I79_007438 (Follistatin-related protein 1), Cricetulus griseus

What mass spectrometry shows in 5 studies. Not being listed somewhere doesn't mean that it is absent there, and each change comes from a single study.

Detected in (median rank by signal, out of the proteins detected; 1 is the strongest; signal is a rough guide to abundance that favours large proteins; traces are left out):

  CHO cells	no. 810 of 1200 (1 study)
  CHO-K1GS cells	no. 1900 of 4700 (1 study)
  CHO-K1 cells	no. 2800 of 5000 (2 studies, 1800 to 3700)

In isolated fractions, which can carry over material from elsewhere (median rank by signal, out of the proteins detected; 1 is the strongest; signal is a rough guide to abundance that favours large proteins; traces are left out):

  CHO-K1 cells, culture medium	no. 3 of 100 (1 study)
  CHO cells, culture medium	no. 130 of 1400 (1 study)
  CHO-K1 cells, extracellular vesicles	no. 78 of 280 (1 study)

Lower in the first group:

  non-antibody-producing CHO-K1GS cells grown in shake-flask culture | stationary phase (168 h) vs exponential growth phase (96 h) | quantified only in Exponential (n=4)

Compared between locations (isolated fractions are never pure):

  Cricetulus griseus CHO-K1 cells | small extracellular vesicles vs microvesicles, logarithmic phase | quantified only in EV log phase (n=2)
  Cricetulus griseus CHO-K1 cells | small extracellular vesicles vs microvesicles, late death phase | quantified only in EV late death (n=2)
  Cricetulus griseus CHO-K1 cells | small extracellular vesicles vs soluble host cell protein, logarithmic phase | 9.6× lower (n=2)